Title: RPA1, Replication protein A 70 kDa DNA-binding subunit, Gallus gallus [Q5ZJJ2]

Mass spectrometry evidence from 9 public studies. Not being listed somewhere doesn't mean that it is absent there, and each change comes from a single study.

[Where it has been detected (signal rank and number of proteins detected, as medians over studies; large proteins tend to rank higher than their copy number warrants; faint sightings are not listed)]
bursa of Fabricius (Gallus gallus with Reticuloendotheliosis virus): rank 400 of 5600 (1 study)
DT40 cells: rank 410 of 5100 (2 studies, 380 to 440)
midbrain: rank 1300 of 5800 (1 study)
brain: rank 1800 of 6300 (1 study)
DF-1 cells (Gallus gallus with Infectious bursal disease virus): rank 1600 of 2900 (1 study)
DF-1 cells: rank 1600 of 2800 (1 study)
liver: rank 2200 of 5300 (1 study)

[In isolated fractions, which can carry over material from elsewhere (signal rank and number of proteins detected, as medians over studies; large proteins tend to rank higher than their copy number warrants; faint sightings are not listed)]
DT40 cells, chromatin: rank 380 of 4200 (1 study)

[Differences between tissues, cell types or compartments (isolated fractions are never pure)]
Gallus gallus embryo cells | migrasomes (collagen) vs cell body | 1.6x lower (n=3)
Gallus gallus embryo cells | migrasomes (trypsin) vs cell body | 1.6x lower (n=2)

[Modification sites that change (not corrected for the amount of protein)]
S431 phosphorylation (Q5ZJJ2): chicken embryos (blastoderm) | 4 h incubation at 37.8 °C vs diapause | 1.5x higher (n=3)